## Metabolites in spent defined medium from Eggerthella lenta strain cultures (HILIC, negative ion mode)

The gut bacterium Eggerthella lenta does not ferment sugars and is thought to make ATP largely by converting arginine to citrulline and ornithine through the arginine deiminase pathway. Stationary-phase supernatants from many isolates grown for 72 hours in the defined medium EDM1 were profiled together in negative ion mode, which favours acidic metabolites.

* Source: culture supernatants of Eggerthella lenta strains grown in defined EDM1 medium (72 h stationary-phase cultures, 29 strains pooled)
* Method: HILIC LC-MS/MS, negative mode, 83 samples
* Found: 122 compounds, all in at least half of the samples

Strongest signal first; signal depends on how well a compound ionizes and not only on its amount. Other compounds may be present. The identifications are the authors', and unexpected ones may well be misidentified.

| molecule | found in |
| --- | --- |
| Citrulline | 83/83 |
| Threonine | 83/83 |
| Histidine | 83/83 |
| Phenylalanine | 83/83 |
| Serine | 83/83 |
| Ornithine | 83/83 |
| Tryptophan | 83/83 |
| Methionine | 83/83 |
| Leucine | 83/83 |
| N-Acetylornithine | 83/83 |
| Dehydroascorbic acid | 83/83 |
| Isoleucine | 83/83 |
| Indoleacetic acid | 83/83 |
| Cystine | 83/83 |
| 2-Hydroxyisocaproic acid | 83/83 |
| Valine | 83/83 |
| Lysine | 83/83 |
| Orotic acid | 83/83 |
| Phosphoric acid | 83/83 |
| Glutamic acid | 83/83 |
| o-Tyrosine | 83/83 |
| Arginine | 83/83 |
| N-Acetylmethionine | 83/83 |
| N-Acetylphenylalanine | 83/83 |
| N-Acetyltryptophan | 83/83 |
| Phenyllactic acid | 83/83 |
| Proline | 83/83 |
| 2-Hydroxyglutaric acid | 83/83 |
| Arabitol | 83/83 |
| Succinic acid | 83/83 |
| Thymidine | 83/83 |
| Threonic acid | 83/83 |
| 2-Hydroxyquinoline | 83/83 |
| N-Acetylleucine | 83/83 |
| Citraconic acid | 83/83 |
| Inosine | 83/83 |
| Uracil | 83/83 |
| Hydroxypropionic acid | 83/83 |
| N-Formylmethionine | 83/83 |
| 2-Isopropylmalic acid | 83/83 |
| 1,3-Cyclohexanedicarboxylic acid | 83/83 |
| Uridine | 83/83 |
| Hypoxanthine | 83/83 |
| N-Acetylhistidine | 83/83 |
| Ribose | 83/83 |
| 2,5-Furandicarboxylic acid | 83/83 |
| 2-Hydroxyvaleric acid | 83/83 |
| N-Acetylglutamic acid | 83/83 |
| Methionine sulfoxide | 83/83 |
| Malonic acid | 83/83 |
| N-Acetylvaline | 83/83 |
| Ascorbic acid | 83/83 |
| NG-Monomethylarginine | 83/83 |
| N-Acetylglycine | 83/83 |
| Val-Lys | 79/83 |
| N6-Acetyllysine | 83/83 |
| Indole-3-lactic acid | 83/83 |
| N-Acetylcarnosine | 83/83 |
| Ala-Ala | 83/83 |
| 3-Amino-3-(4-hydroxyphenyl)propanoic acid | 83/83 |
| Alanine | 83/83 |
| 3-Hydroxybutyric acid | 83/83 |
| N-Acetylserine | 83/83 |
| N-Methylalanine | 83/83 |
| Cysteine-S-sulfate | 83/83 |
| Homocitrulline | 83/83 |
| 4-Oxohexanoic acid | 83/83 |
| Glutamine | 83/83 |
| 6-Hydroxycaproic acid | 83/83 |
| cis-4-Hydroxyproline | 83/83 |
| Maltitol | 83/83 |
| 4-Hydroxy-6-methyl-2-pyrone | 83/83 |
| Homoarginine | 83/83 |
| 2-Hydroxyphenylacetic acid | 83/83 |
| N-Acetylcysteine | 83/83 |
| 5-Hydroxyindole | 83/83 |
| 10-Hydroxydecanoic acid | 83/83 |
| Guanine | 83/83 |
| N-Acetylmannosamine | 83/83 |
| Dimethylarginine | 83/83 |
| Adenine | 83/83 |
| Azelaic acid | 83/83 |
| Ribothymidine | 83/83 |
| Biotin | 83/83 |
| Pro-Arg | 83/83 |
| N-Acetyltyrosine | 83/83 |
| N5-(1-Iminoethyl)ornithine | 81/83 |
| Deoxyuridine | 83/83 |
| Guanosine | 83/83 |
| Glucose | 83/83 |
| Lipoic acid | 83/83 |
| Sorbose | 83/83 |
| UMP | 81/83 |
| 4-Hydroxybenzoic acid | 83/83 |
| 3-Hydroxyhippuric acid | 83/83 |
| Mannose | 83/83 |
| 3-Hydroxydodecanoic acid | 83/83 |
| Val-Arg | 83/83 |
| Cysteic acid | 83/83 |
| Suberic acid | 83/83 |
| Tridecanedioic acid | 83/83 |
| Sebacic acid | 83/83 |
| Pimelic acid | 83/83 |
| Glycerol 3-phosphate | 83/83 |
| 2-Hydroxypalmitic acid | 83/83 |
| Phe-Leu | 76/83 |
| Pantothenic acid | 83/83 |
| 3-Hydroxymyristic acid | 83/83 |
| N-Phenylacetylphenylalanine | 80/83 |
| S-Carboxymethyl-cysteine | 83/83 |
| Trehalose | 83/83 |
| Leucyl-Leucine | 74/83 |
| CMP | 46/83 |
| N-Acetylglucosamine | 83/83 |
| Ile-Arg | 75/83 |
| Phosphoenolpyruvic acid | 83/83 |
| Ribose 1-phosphate | 81/83 |
| Adenosine monophosphate | 56/83 |
| Leu-Arg | 82/83 |
| Ala-Gln | 53/83 |
| N-Acetylgalactosaminitol | 66/83 |
| 1-Deoxy-D-xylulose 5-phosphate | 43/83 |

Citrulline is the strongest signal, and ornithine is also high while arginine is low, consistent with arginine breakdown. Several hydroxy acids appear, such as 2-hydroxyisocaproic acid and phenyllactic acid, which can come from bacterial reduction of amino-acid-derived keto acids. Most other top rows are amino acids that probably remain from the medium. The 83 replicates are repeat cultures drawn from 29 strains.